# Homo sapiens SCGB3A1 Secretoglobin family 3A member 1 [Q96QR1]

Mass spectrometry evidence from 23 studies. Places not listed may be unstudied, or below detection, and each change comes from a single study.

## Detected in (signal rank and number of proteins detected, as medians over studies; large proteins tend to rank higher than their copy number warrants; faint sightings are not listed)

- amniotic fluid  #150 of 1800 (1 study)
- bronchoalveolar lavage fluid  #200 of 1800 (5 studies, 120 to 660)
- sputum  #180 of 1400 (4 studies, 90 to 530)
- saliva  #320 of 860 (4 studies, 200 to 500)
- honeycomb cyst airway  #890 of 3500 (1 study)
- bronchoalveolar lavage fluid (Homo sapiens with Severe acute respiratory syndrome coronavirus 2)  #460 of 720 (1 study)
- blood plasma  #580 of 940 (2 studies, 450 to 710)

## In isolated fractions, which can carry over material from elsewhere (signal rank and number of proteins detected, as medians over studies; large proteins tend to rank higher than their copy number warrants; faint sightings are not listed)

- amniotic fluid, extracellular vesicles  #550 of 3400 (2 studies, 19 to 1100)

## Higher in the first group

- idiopathic pulmonary fibrosis vs non-ILD control — soluble protein fraction of human lung tissue — 40x (n=5)
- fibrotic honeycomb airways vs non-fibrotic control airways — airway cells laser-microdissected from human lung tissue sections — quantified only in Honeycomb (n=6)

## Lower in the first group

- about 26 weeks vs about 20 weeks of gestation — albumin-depleted amniotic fluid from pregnant women — 1.6x (n=7)
- about 31-33 weeks vs about 20 weeks of gestation — albumin-depleted amniotic fluid from pregnant women — 2.9x (n=7)
- about 31-33 weeks vs about 26 weeks of gestation — albumin-depleted amniotic fluid from pregnant women — 1.6x (n=7)
- COVID-19 patients vs healthy controls — high-abundance-protein-depleted serum from adult humans — 2x (n=7)